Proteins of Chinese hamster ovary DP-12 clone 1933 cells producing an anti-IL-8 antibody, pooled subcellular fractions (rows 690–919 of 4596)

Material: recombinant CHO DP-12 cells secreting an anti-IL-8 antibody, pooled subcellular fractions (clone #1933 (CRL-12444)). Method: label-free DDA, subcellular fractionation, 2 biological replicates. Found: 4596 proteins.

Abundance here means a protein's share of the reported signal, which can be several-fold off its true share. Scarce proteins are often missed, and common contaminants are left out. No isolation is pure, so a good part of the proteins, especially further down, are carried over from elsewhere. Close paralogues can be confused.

gene	accession	description	amount (ppm)
I79_025823	G3IPB7	Golgi SNAP receptor complex member 2	200
I79_012984	G3HQ89	V-type proton ATPase subunit E 1	200
I79_017958	G3I3F3	Ribonuclease inhibitor	200
SARS1	P26636	Serine--tRNA ligase, cytoplasmic	200
I79_000940	G3GTF9	ATP synthase subunit d, mitochondrial	200
I79_004608	G3H303	Proteasome subunit beta	200
I79_009504	G3HFY6	Stromal cell-derived factor 2-like protein 1	190
H671_6g15510	G3HAN3	RNA-binding protein Raly	190
I79_007259	G3HA18	Huntingtin-interacting protein 1	190
I79_019087	G3I6F9	EH domain-containing protein 1	190
I79_002686	G3GY31	Cleavage and polyadenylation specificity factor subunit 6	190
I79_006475	G3H7X9	Nicastrin	190
I79_018191	G3I412	45 kDa calcium-binding protein	190
I79_020563	G3IAE3	UPF0568 protein C14orf166-like	190
I79_015621	G3HXA2	Basic leucine zipper and W2 domain-containing protein 2	190
I79_008461	G3HD84	3-hydroxyisobutyrate dehydrogenase	190
I79_013776	G3HSE5	Coatomer subunit beta	190
I79_013779	G3HSE8	Ras-related protein R-Ras2	190
I79_016329	G3HZ34	Ras-related protein Rab-31	190
PC	G3I4L6	Pyruvate carboxylase	190
H671_2g6483	G3HL16	Splicing factor 3B subunit 1	190
I79_004332	G3H2C4	Heat shock 70 kDa protein 4	190
I79_018911	G3I600	Early endosome antigen 1	190
I79_003960	G3H1D5	Carboxypeptidase	190
I79_012608	G3HPA0	2,4-dienoyl-CoA reductase, mitochondrial	190
I79_014098	G3HT77	Cytoplasmic FMR1-interacting protein 1	190
H671_8g19416	G3H9Z4	Serine-threonine kinase receptor-associated protein	190
I79_015870	G3HXV5	Nucleolar phosphoprotein p130	190
I79_008020	G3HC70	Pre-B-cell leukemia transcription factor-interacting protein 1	180
I79_016735	G3I059	UBX domain-containing protein 1	180
I79_002544	G3GXQ2	Protein FAM59B	180
I79_001595	G3GV64	Mammalian ependymin-related protein 1	180
I79_003354	G3GZQ9	DNA helicase	180
I79_011533	G3HLE5	NADH dehydrogenase [ubiquinone] flavoprotein 3, mitochondrial	180
I79_007997	G3HC47	Glucosylceramidase	180
I79_012106	G3HMX6	NAD(P) transhydrogenase, mitochondrial	180
I79_023522	G3II56	Actin-related protein 2	180
I79_005880	G3H6C5	Hsp90 co-chaperone Cdc37	180
I79_018871	G3I5W3	TAR DNA-binding protein 43	180
I79_005867	G3H6B2	Dynamin	180
I79_013695	G3HS69	DnaJ-like subfamily A member 3, mitochondrial	180
I79_008168	G3HCF8	Endophilin-A2	180
I79_013014	G3HQB7	Small nuclear ribonucleoprotein E	180
I79_009035	G3HEP7	Catechol O-methyltransferase	180
I79_021121	G3IBT8	NADH dehydrogenase [ubiquinone] 1 alpha subcomplex subunit 8	180
I79_007312	G3HA69	Nuclear pore complex protein Nup205	180
EIF3C	G3IK13	Eukaryotic translation initiation factor 3 subunit C	180
I79_018156	G3I3Y5	NADH dehydrogenase [ubiquinone] flavoprotein 1, mitochondrial	180
I79_022093	G3IEE6	Spermidine synthase	180
I79_004089	G3H1Q7	Cytochrome c oxidase subunit 5B, mitochondrial	180
I79_001309	G3GUF0	Ribosomal protein L19	180
I79_010250	G3HHY9	V-type proton ATPase subunit G	180
I79_023568	G3IIA0	ATP synthase subunit b, mitochondrial	180
I79_016148	G3HYL0	Eukaryotic translation initiation factor 4 gamma 2	180
TSFM	G3HW62	Elongation factor Ts, mitochondrial	180
I79_001018	G3GTN3	Carnitine O-palmitoyltransferase 2, mitochondrial	170
I79_024743	G3ILH7	26S proteasome non-ATPase regulatory subunit 1	170
I79_018931	G3I620	Aspartyl aminopeptidase	170
I79_002622	G3GXX7	Tyrosine-protein kinase	170
I79_015570	G3HX53	Scavenger receptor class B member 1	170
I79_022054	G3IEA9	Far upstream element-binding protein 3	170
I79_013464	G3HRJ2	182 kDa tankyrase-1-binding protein	170
I79_002893	G3GYL3	NADH dehydrogenase [ubiquinone] iron-sulfur protein 3, mitochondrial	170
I79_023209	G3IHC0	Isocitrate dehydrogenase	170
I79_004837	G3H3I9	Cysteine and glycine-rich protein 1	170
EIF3L	G3I505	Eukaryotic translation initiation factor 3 subunit L	170
I79_009427	G3HFR3	Transmembrane emp24 domain-containing protein 10	170
I79_000619	G3GSK4	Serine/threonine-protein kinase PAK 2	170
I79_000951	G3GTG7	NADPH:adrenodoxin oxidoreductase, mitochondrial	170
I79_006654	G3H8F4	Dystroglycan	170
I79_010649	G3HJ15	E3 SUMO-protein ligase RanBP2	170
I79_016646	G3HZY1	RuvB-like helicase	170
I79_009069	G3HES5	Double-stranded RNA-binding protein Staufen-like 1	170
I79_023076	G3IGZ8	Torsin-1B	170
I79_021884	G3IDU7	Beta-glucuronidase	170
I79_003917	G3H193	FAS-associated factor 2	170
I79_005762	G3H609	Glutathione reductase, mitochondrial	170
I79_009559	G3HG40	Eukaryotic translation initiation factor 2A	170
I79_015550	G3HX34	60S ribosomal protein L7	170
I79_007522	G3HAR4	Cysteine desulfurase, mitochondrial	170
I79_021990	G3IE48	Elongation factor 1-gamma	170
I79_022109	G3IEG2	Serpin B6	170
I79_000033	G3GR90	Isopentenyl-diphosphate Delta-isomerase 1	170
I79_000638	G3GSM1	Choline-phosphate cytidylyltransferase A	170
I79_018870	G3I5W2	TAR DNA-binding protein 43	170
I79_001282	G3GUC8	Obg-like ATPase 1	160
I79_014862	G3HV83	Prefoldin subunit 3	160
I79_021415	G3ICL7	Voltage-gated potassium channel subunit beta-2	160
I79_013326	G3HR63	Protein canopy-like 3	160
I79_019036	G3I6C1	Integrin alpha-5	160
I79_006854	G3H8W6	Autoimmune regulator	160
I79_012548	G3HP44	Kinesin-like protein KIF15	160
I79_020295	G3I9P1	LDLR chaperone MESD	160
I79_017809	G3I310	26S proteasome non-ATPase regulatory subunit 2	160
I79_017595	G3I2F2	Splicing factor 3B subunit 2	160
I79_001511	G3GUY5	Protein KIAA1967-like	160
I79_006453	G3H7V9	DNA helicase	160
H671_3g10414	G3ICW1	Osteoclast-stimulating factor 1	160
I79_016939	G3I0Q0	Non-muscle caldesmon	160
I79_013072	G3HQH1	Cold shock domain-containing protein E1	160
I79_016320	G3HZ25	NADH dehydrogenase [ubiquinone] flavoprotein 2, mitochondrial	160
I79_007525	G3HAR7	RNA-binding protein 39	160
I79_004655	G3H346	ADP-ribosylation factor-like protein 8B	160
I79_003894	G3H170	Drebrin	160
I79_018147	G3I3X6	Proteasome endopeptidase complex	160
I79_023761	G3IIT5	Nucleosome assembly protein 1-like 4	160
I79_024352	G3IKF1	Enoyl-CoA hydratase, mitochondrial	160
I79_018482	G3I4U4	DnaJ-like subfamily C member 11	160
I79_019518	G3I7M5	Calcium-transporting ATPase	160
I79_005399	G3H530	Sorting nexin-1	160
I79_014624	G3HUL2	Aldehyde oxidase	160
I79_019243	G3I6W5	Prefoldin subunit 6	160
H671_1g1219	G3INR3	Hepatitis B virus X-interacting protein	160
EIF3D	G3IJ29	Eukaryotic translation initiation factor 3 subunit D	160
I79_011888	G3HMD2	Sulfide:quinone oxidoreductase, mitochondrial	160
I79_022275	G3IEX0	Prolyl 3-hydroxylase 1	160
I79_016467	G3HZG6	Large proline-rich protein BAT3	160
I79_008246	G3HCN2	CTP synthase	160
I79_007494	G3HAN8	Adenosylhomocysteinase	160
I79_015733	G3HXK8	Prenylcysteine oxidase	160
I79_012577	G3HP71	Heterogeneous nuclear ribonucleoprotein H	150
I79_003587	G3H0D2	Reticulocalbin-2	150
I79_024397	G3IKJ4	GTP-binding nuclear protein Ran	150
I79_024220	G3IK27	Syntaxin-binding protein 3	150
I79_006677	G3H8H7	DnaJ homolog subfamily C member 10	150
I79_024146	G3IJV7	Cytosolic acyl coenzyme A thioester hydrolase	150
I79_001178	G3GU30	60S ribosomal protein L6	150
I79_008923	G3HED9	ATP synthase subunit e, mitochondrial	150
I79_017870	G3I369	Golgi apparatus protein 1	150
I79_004301	G3H256	26S proteasome non-ATPase regulatory subunit 9	150
I79_000157	G3GRK8	E3 ubiquitin-protein ligase NEDD4	150
I79_016345	G3HZ50	Succinyl-CoA ligase	150
I79_021315	G3ICC2	BAG family molecular chaperone regulator 3	150
I79_022116	G3IEG9	Heterogeneous nuclear ribonucleoprotein A3	150
I79_008773	G3HE04	Splicing factor 3A subunit 3	150
I79_015493	G3HWX8	Estradiol 17-beta-dehydrogenase 12	150
I79_002996	G3GYX1	Nucleolar protein 58	150
I79_020139	G3I9A3	Neudesin	150
I79_002170	G3GWP1	Protein transport protein Sec24C	150
I79_014598	G3HUI7	Protein ERGIC-53	150
I79_000392	G3GS78	DnaJ-like subfamily C member 3	150
I79_009220	G3HF65	ATP synthase subunit delta, mitochondrial	150
I79_021242	G3IC54	60S ribosomal protein L10	150
I79_006054	G3H6T5	Hexokinase-1	150
I79_025398	G3IN86	Dipeptidyl-peptidase 2	150
I79_024610	G3IL48	Protein transport protein Sec31A	150
I79_007425	G3HAH3	Dihydroorotate dehydrogenase (quinone), mitochondrial	150
H671_xg20512	G3H5K9	SH3 domain-containing kinase-binding protein 1	150
I79_022702	G3IG25	ATP-dependent RNA helicase DDX19A	150
I79_007444	G3HAJ0	Golgin subfamily B member 1	150
I79_009930	G3HH34	Collagen alpha-1(XII) chain	150
I79_023127	G3IH46	Prothymosin alpha	150
I79_009616	G3HG95	Lamin-A/C	150
I79_009380	G3HFL8	PX domain-containing protein kinase-like protein	140
I79_008060	G3HC17	Interleukin enhancer-binding factor 2	140
Hras	G3I3F4	small monomeric GTPase	140
I79_014341	G3HTV9	Acyl-coenzyme A oxidase	140
I79_012198	G3HN65	Ras suppressor protein 1	140
I79_014239	G3HTL1	Spermatogenesis-associated protein 5	140
I79_003994	G3H1G8	Erlin-2	140
I79_004418	G3H2K3	Oxysterol-binding protein	140
I79_002008	G3GW88	Serine/threonine-protein phosphatase	140
I79_014827	G3HV50	Prefoldin subunit 5	140
I79_000267	G3GRX2	Ubiquitin carboxyl-terminal hydrolase 10	140
I79_017700	G3I2Q7	Transcription intermediary factor 1-beta	140
I79_016450	G3HZE9	Valyl-tRNA synthetase	140
I79_007951	G3HBP7	NADH dehydrogenase [ubiquinone] 1 beta subcomplex subunit 10	140
H671_2g5891	Q80Z93	Gap junction protein	140
EIF3G	G3H6E1	Eukaryotic translation initiation factor 3 subunit G	140
I79_013824	G3HSJ1	Nicalin	140
I79_007024	G3H9F5	Elongator complex protein 1	140
I79_016331	G3HZ36	Vesicle-associated membrane protein-associated protein A	140
I79_006834	G3H8Y5	Collagen alpha-1(VI) chain	140
I79_000383	G3GS70	Importin-5	140
I79_023362	G3IHQ7	Sulfurtransferase	140
I79_012193	G3HN60	60S ribosomal protein L19	140
I79_022894	G3IGH9	Ras-related protein Rab-34	140
I79_023237	G3IHE8	Leucine-rich repeat-containing protein 47	140
I79_005302	G3H4T6	Kinesin-like protein KIF1B	140
I79_016312	G3HZ17	Protein phosphatase 1 regulatory subunit 12A	140
I79_014053	G3HT41	Abl interactor 1	140
I79_005909	G3H6F2	Peptidyl-prolyl cis-trans isomerase	140
I79_019082	G3I6H3	Splicing factor 1	140
I79_023682	G3IIK9	Cornifin-A	140
I79_005199	G3H4J6	Sec1 family domain-containing protein 1	140
I79_002999	G3GYX2	Nucleolar protein 58	140
I79_008099	G3HC95	tRNA (Cytosine-5-)-methyltransferase NSUN2	140
I79_010810	G3HJG5	Lumican	140
I79_020037	G3I904	ER membrane protein complex subunit 1	140
I79_001874	G3GVW9	Sorting nexin-5	140
I79_020720	G3IAU0	Structural maintenance of chromosomes protein 4	140
I79_008443	G3HD67	Ribose-phosphate pyrophosphokinase 1	140
I79_015272	G3HWB8	Superoxide dismutase	140
I79_013539	G3HRR7	Mitochondrial import inner membrane translocase subunit TIM44	140
I79_006122	G3H6Z8	Adipocyte plasma membrane-associated protein	140
I79_019782	G3I8B9	AP-2 complex subunit beta	140
I79_017718	G3I2S4	3,2-trans-enoyl-CoA isomerase, mitochondrial	140
I79_020190	G3I9F0	General vesicular transport factor p115	140
I79_007892	G3HBU2	STIP1-likey and U box-containing protein 1	140
I79_019384	G3I798	AMP deaminase	140
I79_011156	G3HKD6	Histone-binding protein RBBP7	140
I79_002897	G3GYL6	Cytosolic carboxypeptidase 2	130
I79_010118	G3HHL3	Eukaryotic translation initiation factor 5B	130
I79_012714	G3HPK0	Hydroxysteroid dehydrogenase-like protein 2	130
I79_003051	G3GZ00	COMM domain-containing protein 9	130
I79_011863	G3HMB2	Transmembrane emp24 domain-containing protein 4	130
I79_019273	G3I6Z3	Mitochondrial-processing peptidase subunit alpha	130
I79_025279	G3IMX4	Mitochondrial import inner membrane translocase subunit Tim9	130
I79_013857	G3HSM3	Thimet oligopeptidase	130
I79_017017	G3I0X5	Epoxide hydrolase 1	130
I79_017889	G3I388	28 kDa heat-and acid-stable phosphoprotein	130
I79_009624	G3HGA3	Rho guanine nucleotide exchange factor 2	130
I79_005085	G3H485	Coatomer subunit epsilon	130
I79_012537	G3HP33	Protein bicaudal D-like 2	130
I79_000124	G3GRH9	Tropomodulin-3	130
I79_020939	G3IBB9	Nodal modulator 1	130
H671_3g10061	G3I8H3	Putative myosin light chain kinase 3	130
I79_007823	G3HBJ3	Small nuclear ribonucleoprotein F	130
I79_006435	G3H7U2	Structural maintenance of chromosomes protein	130
H671_2g6461	G3I3D5	SH3 domain-binding glutamic acid-rich-like protein	130
I79_009619	G3HG98	Mitogen-activated protein-binding protein-interacting protein	130
I79_006571	G3H873	ELKS/RAB6-interacting/CAST family member 1	130
I79_004378	G3H2G5	Serine/threonine-protein phosphatase 2A 65 kDa regulatory subunit A beta isoform	130
I79_009825	G3HGT4	von Willebrand factor A domain-containing protein 8	130
I79_002810	G3GYD5	Complement component 1 Q subcomponent-binding protein, mitochondrial	130
I79_010265	G3HI03	U4/U6 small nuclear ribonucleoprotein Prp4	130
I79_007455	G3HAJ9	Coiled-coil domain-containing protein 58	130
I79_023549	G3II81	Sterol-4-alpha-carboxylate 3-dehydrogenase, decarboxylating	130
I79_020426	G3IA10	Heterogeneous nuclear ribonucleoprotein U-like protein 1	130
ADK	P55262	Adenosine kinase	130